**Ig-like domain-containing protein (A0A286ZIM1), Sus scrofa**

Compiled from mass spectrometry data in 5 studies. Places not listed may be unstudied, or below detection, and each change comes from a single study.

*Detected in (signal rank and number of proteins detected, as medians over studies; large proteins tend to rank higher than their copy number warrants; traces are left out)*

- jejunum — rank 20 of 3500 (1 study)
- proximal colon — rank 84 of 3500 (1 study)
- distal colon — rank 95 of 3200 (1 study)
- ileal contents — rank 31 of 270 (1 study)
- stomach pylorus — rank 110 of 3000 (1 study)
- duodenum — rank 160 of 3500 (1 study)
- cecum — rank 1300 of 3500 (1 study)
- pancreas — rank 3700 of 6000 (1 study)

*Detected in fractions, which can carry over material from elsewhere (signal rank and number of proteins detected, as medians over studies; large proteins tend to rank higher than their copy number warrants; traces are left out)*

- milk, extracellular vesicles — rank 41 of 280 (1 study)
- blood plasma, depleted of abundant proteins — rank 320 of 1100 (1 study)